Title: NDUFB10, NADH dehydrogenase [ubiquinone] 1 beta subcomplex subunit 10 in Macaca fascicularis

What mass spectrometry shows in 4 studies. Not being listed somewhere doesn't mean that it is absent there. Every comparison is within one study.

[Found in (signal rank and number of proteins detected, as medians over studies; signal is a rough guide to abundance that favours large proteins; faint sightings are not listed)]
  cerebral cortex | rank 430 of 5300 (1 study)
  spinal cord | rank 600 of 5200 (1 study)
  sperm | rank 370 of 1500 (1 study)
  liver | rank 890 of 4300 (1 study)

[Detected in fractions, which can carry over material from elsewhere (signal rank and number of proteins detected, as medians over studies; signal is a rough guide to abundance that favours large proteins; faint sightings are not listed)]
  cerebral cortex, synaptosomes | rank 280 of 7900 (1 study)